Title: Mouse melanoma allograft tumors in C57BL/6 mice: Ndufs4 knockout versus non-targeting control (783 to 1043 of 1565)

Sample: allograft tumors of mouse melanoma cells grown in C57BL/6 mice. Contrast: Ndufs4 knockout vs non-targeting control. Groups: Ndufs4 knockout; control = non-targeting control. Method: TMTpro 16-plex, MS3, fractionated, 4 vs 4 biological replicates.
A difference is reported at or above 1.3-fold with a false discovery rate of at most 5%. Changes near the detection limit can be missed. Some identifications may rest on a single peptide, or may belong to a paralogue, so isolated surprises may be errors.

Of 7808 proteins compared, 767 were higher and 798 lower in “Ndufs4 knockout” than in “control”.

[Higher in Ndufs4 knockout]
Ccbl2: 1.4-fold, 4/4 agree, q=0.0001; Peptidyl-prolyl cis-trans isomerase FKBP3 (Fkbp3): 1.4-fold, 4/4 agree, q=0.005; Intraflagellar transport protein 140 homolog (Ift140): 1.4-fold, 4/4 agree, q=0.0005; Calreticulin (Calr): 1.4-fold, 4/4 agree, q=0.0004; Zfp266: 1.4-fold, 4/4 agree, q=0.02; Pyrroline-5-carboxylate reductase 1, mitochondrial (Pycr1): 1.4-fold, 4/4 agree, q=0.01; Serum response factor-binding protein 1 (Srfbp1): 1.4-fold, 4/4 agree, q=0.0002; Aes: 1.4-fold, 4/4 agree, q=0.03; Importin-5 (Ipo5): 1.4-fold, 4/4 agree, q=0.0003; Alpha-tocopherol transfer protein (Ttpa): 1.4-fold, 4/4 agree, q=0.0005; Copine-3 (Cpne3): 1.4-fold, 4/4 agree, q=0.0006; Fam64a: 1.4-fold, 4/4 agree, q=0.04; Deoxynucleoside triphosphate triphosphohydrolase SAMHD1 (Samhd1): 1.4-fold, 4/4 agree, q=0.04; Pleiotropic regulator 1 (Plrg1): 1.4-fold, 4/4 agree, q=0.001; E3 ubiquitin-protein ligase TRIM33 (Trim33): 1.4-fold, 4/4 agree, q=0.001; RNA polymerase II subunit A C-terminal domain phosphatase (Ctdp1): 1.4-fold, 4/4 agree, q=0.003; Ubiquilin-4 (Ubqln4): 1.4-fold, 4/4 agree, q=0.0002; CG026: 1.4-fold, 4/4 agree, q=0.003; ERI1 exoribonuclease 3 (Eri3): 1.4-fold, 4/4 agree, q=0.03.
Zinc phosphodiesterase ELAC protein 2 (Elac2): 1.4-fold, 4/4 agree, q=6e-05; Cyclin-L2 (Ccnl2): 1.4-fold, 4/4 agree, q=0.006; Elongation factor G, mitochondrial (Gfm1): 1.4-fold, 4/4 agree, q=0.0001; Iron-responsive element-binding protein 2 (Ireb2): 1.4-fold, 4/4 agree, q=0.01; Protein FAM135A (Fam135a): 1.4-fold, 4/4 agree, q=0.04; Protein cereblon (Crbn): 1.4-fold, 4/4 agree, q=0.002; Threonine--tRNA ligase, mitochondrial (Tars2): 1.4-fold, 4/4 agree, q=0.0004; Arsenite methyltransferase (As3mt): 1.4-fold, 4/4 agree, q=0.006; Mannosyl-oligosaccharide 1,2-alpha-mannosidase IA (Man1a1): 1.4-fold, 4/4 agree, q=0.04; Transcription factor GATA-4 (Gata4): 1.4-fold, 4/4 agree, q=0.002; Gramd3: 1.4-fold, 4/4 agree, q=0.003; Ribonuclease P protein subunit p29 (Pop4): 1.4-fold, 4/4 agree, q=0.001; ASHWN: 1.4-fold, 4/4 agree, q=0.004; Cytochrome c oxidase subunit 7A2, mitochondrial (Cox7a2): 1.4-fold, 4/4 agree, q=0.001; K1143: 1.4-fold, 4/4 agree, q=0.02; Man1c1: 1.4-fold, 4/4 agree, q=0.0006; Protein SFI1 homolog (Sfi1): 1.4-fold, 4/4 agree, q=0.03; Protein fantom (Rpgrip1l): 1.4-fold, 4/4 agree, q=0.002; Fructose-2,6-bisphosphatase TIGAR (Tigar): 1.4-fold, 4/4 agree, q=0.0005.
Glutathione S-transferase Mu 2 (Gstm2): 1.4-fold, 4/4 agree, q=0.001; Prosc: 1.4-fold, 4/4 agree, q=0.006; Transportin-2 (Tnpo2): 1.4-fold, 4/4 agree, q=0.001; Putative E3 ubiquitin-protein ligase UNKL (Unkl): 1.4-fold, 4/4 agree, q=0.004; 7-dehydrocholesterol reductase (Dhcr7): 1.4-fold, 4/4 agree, q=0.007; CK083: 1.4-fold, 4/4 agree, q=0.0008; Poly(A) RNA polymerase, mitochondrial (Mtpap): 1.4-fold, 4/4 agree, q=0.0006; Enhancer of mRNA-decapping protein 4 (Edc4): 1.4-fold, 4/4 agree, q=8e-05; Integrator complex subunit 8 (Ints8): 1.4-fold, 4/4 agree, q=0.002; 60S ribosome subunit biogenesis protein NIP7 homolog (Nip7): 1.4-fold, 4/4 agree, q=0.0002; Pyruvate dehydrogenase E1 component subunit beta, mitochondrial (Pdhb): 1.4-fold, 4/4 agree, q=0.0002; Probable leucine--tRNA ligase, mitochondrial (Lars2): 1.4-fold, 4/4 agree, q=0.0001; Tripartite motif-containing protein 2 (Trim2): 1.4-fold, 4/4 agree, q=0.006; Cap-specific mRNA (nucleoside-2'-O-)-methyltransferase 2 (Cmtr2): 1.4-fold, 4/4 agree, q=0.003; Microtubule-associated protein 1S (Map1s): 1.4-fold, 4/4 agree, q=8e-05; Cytochrome c oxidase subunit 6C (Cox6c): 1.4-fold, 4/4 agree, q=0.0007; Serine/threonine-protein phosphatase CPPED1 (Cpped1): 1.4-fold, 4/4 agree, q=0.02; mRNA cap guanine-N(7) methyltransferase (Rnmt): 1.4-fold, 4/4 agree, q=0.0003; Serine hydrolase RBBP9 (Rbbp9): 1.4-fold, 4/4 agree, q=0.004.
CE051: 1.4-fold, 4/4 agree, q=0.004; Mth938 domain-containing protein (Aamdc): 1.4-fold, 4/4 agree, q=0.01; Protein RRP5 homolog (Pdcd11): 1.4-fold, 4/4 agree, q=0.001; tRNA (guanine-N(7)-)-methyltransferase non-catalytic subunit WDR4 (Wdr4): 1.4-fold, 4/4 agree, q=0.0002; Oxygen-dependent coproporphyrinogen-III oxidase, mitochondrial (Cpox): 1.4-fold, 4/4 agree, q=0.0007; Bifunctional UDP-N-acetylglucosamine 2-epimerase/N-acetylmannosamine kinase (Gne): 1.4-fold, 4/4 agree, q=0.003; PHD finger protein 10 (Phf10): 1.4-fold, 4/4 agree, q=0.006; Polypyrimidine tract-binding protein 2 (Ptbp2): 1.4-fold, 4/4 agree, q=0.001; CDK2-associated and cullin domain-containing protein 1 (Cacul1): 1.4-fold, 4/4 agree, q=0.0004; Rlf: 1.4-fold, 4/4 agree, q=0.001; BH3-interacting domain death agonist (Bid): 1.4-fold, 4/4 agree, q=0.006; Methyl-CpG-binding domain protein 4 (Mbd4): 1.4-fold, 4/4 agree, q=0.04; Elongation factor Ts, mitochondrial (Tsfm): 1.4-fold, 4/4 agree, q=0.0003; CL029: 1.4-fold, 4/4 agree, q=0.0004; Mothers against decapentaplegic homolog 1 (Smad1): 1.4-fold, 4/4 agree, q=0.0008; Chromodomain-helicase-DNA-binding protein 1-like (Chd1l): 1.4-fold, 4/4 agree, q=0.008; Akr1b10: 1.4-fold, 4/4 agree, q=0.003; Oxysterol-binding protein-related protein 1 (Osbpl1a): 1.4-fold, 4/4 agree, q=0.004; Alanine--tRNA ligase, mitochondrial (Aars2): 1.4-fold, 4/4 agree, q=0.0006.
Disintegrin and metalloproteinase domain-containing protein 15 (Adam15): 1.4-fold, 4/4 agree, q=0.04; Aryl hydrocarbon receptor nuclear translocator (Arnt): 1.4-fold, 4/4 agree, q=0.0004; Transport and Golgi organization protein 6 homolog (Tango6): 1.4-fold, 4/4 agree, q=0.0002; tRNA (cytosine(72)-C(5))-methyltransferase NSUN6 (Nsun6): 1.4-fold, 4/4 agree, q=0.005; Cytoplasmic dynein 1 light intermediate chain 2 (Dync1li2): 1.4-fold, 4/4 agree, q=0.0007; Chromosome transmission fidelity protein 18 homolog (Chtf18): 1.4-fold, 4/4 agree, q=0.0008; PH and SEC7 domain-containing protein 3 (Psd3): 1.4-fold, 4/4 agree, q=0.01; Zfp397: 1.4-fold, 4/4 agree, q=0.02; CN159: 1.4-fold, 4/4 agree, q=0.002; Very-long-chain enoyl-CoA reductase (Tecr): 1.4-fold, 4/4 agree, q=0.006; SUMO-conjugating enzyme UBC9 (Ube2i): 1.4-fold, 4/4 agree, q=0.01; Zinc finger protein 280D (Znf280d): 1.4-fold, 4/4 agree, q=0.005; Phosphoribosyl pyrophosphate synthase-associated protein 2 (Prpsap2): 1.4-fold, 4/4 agree, q=0.002; tRNA (adenine(58)-N(1))-methyltransferase catalytic subunit TRMT61A (Trmt61a): 1.4-fold, 4/4 agree, q=0.006; Hydroxyacid-oxoacid transhydrogenase, mitochondrial (Adhfe1): 1.4-fold, 4/4 agree, q=0.003; Carkd: 1.4-fold, 4/4 agree, q=0.0008; Cytosolic 10-formyltetrahydrofolate dehydrogenase (Aldh1l1): 1.4-fold, 4/4 agree, q=0.009; Mucolipin-1 (Mcoln1): 1.4-fold, 4/4 agree, q=0.002; Programmed cell death protein 4 (Pdcd4): 1.4-fold, 4/4 agree, q=0.03.
Electron transfer flavoprotein-ubiquinone oxidoreductase, mitochondrial (Etfdh): 1.4-fold, 4/4 agree, q=0.002; tRNA N(3)-cytidine methyltransferase METTL2 (Mettl2): 1.4-fold, 4/4 agree, q=0.001; Nidogen-2 (Nid2): 1.4-fold, 4/4 agree, q=0.01; Neutral amino acid transporter A (Slc1a4): 1.4-fold, 4/4 agree, q=0.02; Mitochondrial genome maintenance exonuclease 1 (Mgme1): 1.4-fold, 4/4 agree, q=0.003; Ubiquitin conjugation factor E4 A (Ube4a): 1.4-fold, 4/4 agree, q=0.0003; cAMP-dependent protein kinase type I-alpha regulatory subunit (Prkar1a): 1.4-fold, 4/4 agree, q=0.0009; NAD(P)H oxidoreductase RTN4IP1, mitochondrial (Rtn4ip1): 1.4-fold, 4/4 agree, q=0.0005; Serine/threonine-protein kinase N1 (Pkn1): 1.4-fold, 4/4 agree, q=0.001; N-acylneuraminate-9-phosphatase (Nanp): 1.4-fold, 4/4 agree, q=0.0003; Hypoxia-inducible factor 1-alpha inhibitor (Hif1an): 1.4-fold, 4/4 agree, q=0.002; Kinesin light chain 4 (Klc4): 1.4-fold, 4/4 agree, q=0.004; Fatty acid-binding protein 5 (Fabp5): 1.4-fold, 4/4 agree, q=0.004; BRCA1-A complex subunit RAP80 (Uimc1): 1.4-fold, 4/4 agree, q=0.0004; Polycomb group RING finger protein 6 (Pcgf6): 1.4-fold, 4/4 agree, q=0.001; DNA repair protein complementing XP-C cells homolog (Xpc): 1.4-fold, 4/4 agree, q=0.0005; Eif2b3: 1.4-fold, 4/4 agree, q=0.001; WD repeat-containing protein 20 (Wdr20): 1.4-fold, 4/4 agree, q=0.01; Nuclear pore complex protein Nup93 (Nup93): 1.4-fold, 4/4 agree, q=0.0001.
Phenylalanine--tRNA ligase beta subunit (Farsb): 1.4-fold, 4/4 agree, q=0.0003; CN093: 1.4-fold, 4/4 agree, q=0.03; Cytosolic endo-beta-N-acetylglucosaminidase (Engase): 1.4-fold, 4/4 agree, q=0.0001; G2 and S phase-expressed protein 1 (Gtse1): 1.4-fold, 4/4 agree, q=0.01; AP-1 complex subunit beta-1 (Ap1b1): 1.4-fold, 4/4 agree, q=0.003; Origin recognition complex subunit 2 (Orc2): 1.4-fold, 4/4 agree, q=0.0007; Probable ATP-dependent RNA helicase DDX28 (Ddx28): 1.4-fold, 4/4 agree, q=0.0001; Casein kinase II subunit beta (Csnk2b): 1.4-fold, 4/4 agree, q=0.02; Hnrnph3: 1.4-fold, 4/4 agree, q=0.01; Katanin p60 ATPase-containing subunit A1 (Katna1): 1.4-fold, 4/4 agree, q=0.0008; Phenylalanine--tRNA ligase alpha subunit (Farsa): 1.4-fold, 4/4 agree, q=0.0005; Alpha-1,3/1,6-mannosyltransferase ALG2 (Alg2): 1.4-fold, 4/4 agree, q=0.0003; Heat shock 70 kDa protein 4L (Hspa4l): 1.4-fold, 4/4 agree, q=0.01; Oxidoreductase NAD-binding domain-containing protein 1 (Oxnad1): 1.4-fold, 4/4 agree, q=0.05; Iars: 1.4-fold, 4/4 agree, q=0.0003; NADH dehydrogenase [ubiquinone] 1 alpha subcomplex assembly factor 2 (Ndufaf2): 1.4-fold, 4/4 agree, q=0.002.

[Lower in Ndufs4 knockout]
5'-AMP-activated protein kinase subunit gamma-2 (Prkag2): 1.5-fold, 4/4 agree, q=0.0003; Selenocysteine lyase (Scly): 1.5-fold, 4/4 agree, q=0.001; Type 2 lactosamine alpha-2,3-sialyltransferase (St3gal6): 1.5-fold, 4/4 agree, q=0.007; Zc3h7b: 1.5-fold, 4/4 agree, q=4e-05; Non-POU domain-containing octamer-binding protein (Nono): 1.5-fold, 4/4 agree, q=8e-05; Protein sel-1 homolog 1 (Sel1l): 1.5-fold, 4/4 agree, q=0.0001; Malonyl-CoA decarboxylase, mitochondrial (Mlycd): 1.5-fold, 4/4 agree, q=0.0006; DnaJ homolog subfamily B member 2 (Dnajb2): 1.5-fold, 4/4 agree, q=0.001; Metalloproteinase inhibitor 2 (Timp2): 1.5-fold, 4/4 agree, q=0.009; Numb-like protein (Numbl): 1.5-fold, 4/4 agree, q=0.0001; Synaptosomal-associated protein 29 (Snap29): 1.5-fold, 4/4 agree, q=0.0002; Prothrombin (F2): 1.5-fold, 4/4 agree, q=0.03; UDP-glucuronic acid decarboxylase 1 (Uxs1): 1.5-fold, 4/4 agree, q=0.0009; rRNA N(6)-adenosine-methyltransferase METTL5 (Mettl5): 1.5-fold, 4/4 agree, q=0.0002; B3galtl: 1.5-fold, 4/4 agree, q=0.0006; E3 ubiquitin-protein ligase XIAP (Xiap): 1.5-fold, 4/4 agree, q=8e-05; Brain mitochondrial carrier protein 1 (Slc25a14): 1.5-fold, 4/4 agree, q=0.008.
Leucine-rich repeat-containing protein 58 (Lrrc58): 1.5-fold, 4/4 agree, q=0.008; Sphingomyelin phosphodiesterase (Smpd1): 1.5-fold, 4/4 agree, q=0.004; Leucine-rich repeat protein 1 (Lrr1): 1.5-fold, 4/4 agree, q=0.003; LisH domain-containing protein ARMC9 (Armc9): 1.5-fold, 4/4 agree, q=0.004; Translation factor Guf1, mitochondrial (Guf1): 1.5-fold, 4/4 agree, q=0.0006; Ceramide synthase 5 (Cers5): 1.5-fold, 4/4 agree, q=0.002; Leprel1: 1.5-fold, 4/4 agree, q=0.01; Nuclear receptor subfamily 2 group F member 6 (Nr2f6): 1.5-fold, 4/4 agree, q=0.01; StAR-related lipid transfer protein 7, mitochondrial (Stard7): 1.5-fold, 4/4 agree, q=0.001; Solute carrier family 38 member 10 (Slc38a10): 1.5-fold, 4/4 agree, q=0.0005; Major vault protein (Mvp): 1.5-fold, 4/4 agree, q=0.02; 1-acyl-sn-glycerol-3-phosphate acyltransferase delta (Agpat4): 1.5-fold, 4/4 agree, q=0.003; Wilms tumor protein 1-interacting protein (Wtip): 1.5-fold, 4/4 agree, q=0.0006; PAN2-PAN3 deadenylation complex subunit Pan3 (Pan3): 1.5-fold, 4/4 agree, q=0.001; Synaptotagmin-like protein 2 (Sytl2): 1.5-fold, 4/4 agree, q=0.04; Serine/threonine-protein kinase 4 (Stk4): 1.5-fold, 4/4 agree, q=0.0001; Guanine nucleotide-binding protein G(I)/G(S)/G(O) subunit gamma-5 (Gng5): 1.5-fold, 4/4 agree, q=0.0003.
Sulfhydryl oxidase 1 (Qsox1): 1.5-fold, 4/4 agree, q=0.01; B9 domain-containing protein 1 (B9d1): 1.5-fold, 4/4 agree, q=0.03; Iap: 1.5-fold, 4/4 agree, q=0.01; Malectin (Mlec): 1.5-fold, 4/4 agree, q=0.001; Outer dense fiber protein 2 (Odf2): 1.5-fold, 4/4 agree, q=0.0009; Delta(24)-sterol reductase (Dhcr24): 1.5-fold, 4/4 agree, q=0.01; Ubiquitin-protein ligase E3B (Ube3b): 1.5-fold, 4/4 agree, q=0.0003; Protein FAM3A (Fam3a): 1.5-fold, 4/4 agree, q=0.001; Protein O-mannosyl-transferase 1 (Pomt1): 1.5-fold, 4/4 agree, q=0.01; Perilipin-2 (Plin2): 1.5-fold, 4/4 agree, q=0.0003; Tyrosine-protein kinase receptor TYRO3 (Tyro3): 1.5-fold, 4/4 agree, q=0.003; 1-phosphatidylinositol 4,5-bisphosphate phosphodiesterase delta-1 (Plcd1): 1.5-fold, 4/4 agree, q=0.007; XK-related protein 5 (Xkr5): 1.5-fold, 4/4 agree, q=0.004; Torsin-1A (Tor1a): 1.5-fold, 4/4 agree, q=0.0001; Isopentenyl-diphosphate Delta-isomerase 1 (Idi1): 1.5-fold, 4/4 agree, q=0.02; Calmin (Clmn): 1.5-fold, 4/4 agree, q=0.0003; EF-hand calcium-binding domain-containing protein 7 (Efcab7): 1.5-fold, 4/4 agree, q=0.0005.
Pleckstrin homology domain-containing family M member 1 (Plekhm1): 1.5-fold, 4/4 agree, q=0.0002; Nesprin-3 (Syne3): 1.5-fold, 4/4 agree, q=0.02; DENN domain-containing protein 1A (Dennd1a): 1.5-fold, 4/4 agree, q=0.006; Ras-related protein Ral-A (Rala): 1.4-fold, 4/4 agree, q=0.001; Transmembrane emp24 domain-containing protein 10 (Tmed10): 1.4-fold, 4/4 agree, q=0.001; 3-mercaptopyruvate sulfurtransferase (Mpst): 1.4-fold, 4/4 agree, q=0.002; Rho GTPase-activating protein SYDE1 (Syde1): 1.4-fold, 4/4 agree, q=0.001; Prkcdbp: 1.4-fold, 4/4 agree, q=0.005; E3 ubiquitin-protein ligase NEDD4-like (Nedd4l): 1.4-fold, 4/4 agree, q=0.006; Oligophrenin-1 (Ophn1): 1.4-fold, 4/4 agree, q=0.0008; Src kinase-associated phosphoprotein 2 (Skap2): 1.4-fold, 4/4 agree, q=0.007; Ubiquitin-associated domain-containing protein 2 (Ubac2): 1.4-fold, 4/4 agree, q=0.01; DnaJ homolog subfamily C member 1 (Dnajc1): 1.4-fold, 4/4 agree, q=0.003; Serine/threonine-protein kinase 3 (Stk3): 1.4-fold, 4/4 agree, q=3e-05; Alpha-1B-glycoprotein (A1bg): 1.4-fold, 4/4 agree, q=0.04; Tor2a: 1.4-fold, 4/4 agree, q=0.0003; Lysosome-associated membrane glycoprotein 1 (Lamp1): 1.4-fold, 4/4 agree, q=0.006.
Mcc: 1.4-fold, 4/4 agree, q=0.02; Monocarboxylate transporter 4 (Slc16a3): 1.4-fold, 4/4 agree, q=0.01; Cytoplasmic dynein 1 light intermediate chain 1 (Dync1li1): 1.4-fold, 4/4 agree, q=0.0001; Heat shock 70 kDa protein 1B (Hspa1b): 1.4-fold, 4/4 agree, q=0.02; Transmembrane emp24 domain-containing protein 2 (Tmed2): 1.4-fold, 4/4 agree, q=0.002; Heme transporter HRG1 (Slc48a1): 1.4-fold, 4/4 agree, q=0.02; Calcium release-activated calcium channel protein 1 (Orai1): 1.4-fold, 4/4 agree, q=0.002; Naglu: 1.4-fold, 4/4 agree, q=0.01; Ragulator complex protein LAMTOR3 (Lamtor3): 1.4-fold, 4/4 agree, q=0.0002; COP9 signalosome complex subunit 8 (Cops8): 1.4-fold, 4/4 agree, q=0.0004; Platelet-activating factor acetylhydrolase (Pla2g7): 1.4-fold, 4/4 agree, q=0.02; Vesicle-associated membrane protein 8 (Vamp8): 1.4-fold, 4/4 agree, q=0.0003; Rho guanine nucleotide exchange factor 25 (Arhgef25): 1.4-fold, 4/4 agree, q=0.01; Bone morphogenetic protein 1 (Bmp1): 1.4-fold, 4/4 agree, q=0.002; Tubulin-specific chaperone E (Tbce): 1.4-fold, 4/4 agree, q=0.001; Active breakpoint cluster region-related protein (Abr): 1.4-fold, 4/4 agree, q=0.002; RNA-binding motif protein, X chromosome (Rbmx): 1.4-fold, 4/4 agree, q=0.005.
Junctional cadherin 5-associated protein (Jcad): 1.4-fold, 4/4 agree, q=0.02; Pleckstrin homology domain-containing family A member 8 (Plekha8): 1.4-fold, 4/4 agree, q=0.0004; Ras and EF-hand domain-containing protein homolog (Rasef): 1.4-fold, 4/4 agree, q=0.04; Denticleless protein homolog (Dtl): 1.4-fold, 4/4 agree, q=0.03; Plakophilin-2 (Pkp2): 1.4-fold, 4/4 agree, q=0.02; Low-density lipoprotein receptor-related protein 8 (Lrp8): 1.4-fold, 4/4 agree, q=0.002; Tarsl2: 1.4-fold, 4/4 agree, q=0.003; Transcriptional regulator Kaiso (Zbtb33): 1.4-fold, 4/4 agree, q=0.0007; Ugt1a7c: 1.4-fold, 4/4 agree, q=0.02; Probable imidazolonepropionase (Amdhd1): 1.4-fold, 4/4 agree, q=0.008; Endoplasmic reticulum mannosyl-oligosaccharide 1,2-alpha-mannosidase (Man1b1): 1.4-fold, 4/4 agree, q=0.001; Long-chain-fatty-acid--CoA ligase ACSBG1 (Acsbg1): 1.4-fold, 4/4 agree, q=0.01; Vimentin (Vim): 1.4-fold, 4/4 agree, q=0.001; Band 4.1-like protein 4B (Epb41l4b): 1.4-fold, 4/4 agree, q=0.02; Oxidized purine nucleoside triphosphate hydrolase (Nudt1): 1.4-fold, 4/4 agree, q=0.004; Atrial natriuretic peptide receptor 2 (Npr2): 1.4-fold, 4/4 agree, q=0.004; CG043: 1.4-fold, 4/4 agree, q=0.005.
Activated CDC42 kinase 1 (Tnk2): 1.4-fold, 4/4 agree, q=0.009; Plexin-D1 (Plxnd1): 1.4-fold, 4/4 agree, q=0.002; DnaJ homolog subfamily C member 5 (Dnajc5): 1.4-fold, 4/4 agree, q=0.01; PTB domain-containing engulfment adapter protein 1 (Gulp1): 1.4-fold, 4/4 agree, q=0.01; Cholinephosphotransferase 1 (Chpt1): 1.4-fold, 4/4 agree, q=0.002; Dynein axonemal light chain 1 (Dnal1): 1.4-fold, 4/4 agree, q=0.0003; WD repeat, SAM and U-box domain-containing protein 1 (Wdsub1): 1.4-fold, 4/4 agree, q=0.002; Dynein axonemal heavy chain 2 (Dnah2): 1.4-fold, 4/4 agree, q=0.005; Beta-glucuronidase (Gusb): 1.4-fold, 4/4 agree, q=0.001; Beta-1,3-galactosyl-O-glycosyl-glycoprotein beta-1,6-N-acetylglucosaminyltransferase (Gcnt1): 1.4-fold, 4/4 agree, q=0.001; Ubiquitin carboxyl-terminal hydrolase 8 (Usp8): 1.4-fold, 4/4 agree, q=0.0004; Dynein regulatory complex subunit 4 (Gas8): 1.4-fold, 4/4 agree, q=0.001; Sal-like protein 2 (Sall2): 1.4-fold, 4/4 agree, q=0.01; Transmembrane protein 41B (Tmem41b): 1.4-fold, 4/4 agree, q=0.009; Myosin light chain kinase, smooth muscle (Mylk): 1.4-fold, 4/4 agree, q=0.03; StAR-related lipid transfer protein 8 (Stard8): 1.4-fold, 4/4 agree, q=0.005; Semaphorin-3B (Sema3b): 1.4-fold, 4/4 agree, q=0.01.
Putative lipid scramblase CLPTM1 (Clptm1): 1.4-fold, 4/4 agree, q=0.008; Extracellular matrix protein 1 (Ecm1): 1.4-fold, 4/4 agree, q=0.01; PAN2-PAN3 deadenylation complex catalytic subunit Pan2 (Pan2): 1.4-fold, 4/4 agree, q=0.0003; A disintegrin and metalloproteinase with thrombospondin motifs 4 (Adamts4): 1.4-fold, 4/4 agree, q=0.03; Eukaryotic translation initiation factor 3 subunit K (Eif3k): 1.4-fold, 4/4 agree, q=0.02; Paired box protein Pax-3 (Pax3): 1.4-fold, 4/4 agree, q=0.002; FERM domain-containing protein 6 (Frmd6): 1.4-fold, 4/4 agree, q=0.003; MICOS complex subunit Mic26 (Apoo): 1.4-fold, 4/4 agree, q=0.003; NADH dehydrogenase [ubiquinone] 1 alpha subcomplex subunit 8 (Ndufa8): 1.4-fold, 4/4 agree, q=0.01; Actin-binding protein WASF1 (Wasf1): 1.4-fold, 4/4 agree, q=0.0003; 1-acyl-sn-glycerol-3-phosphate acyltransferase beta (Agpat2): 1.4-fold, 4/4 agree, q=0.001; COP9 signalosome complex subunit 2 (Cops2): 1.4-fold, 4/4 agree, q=6e-05.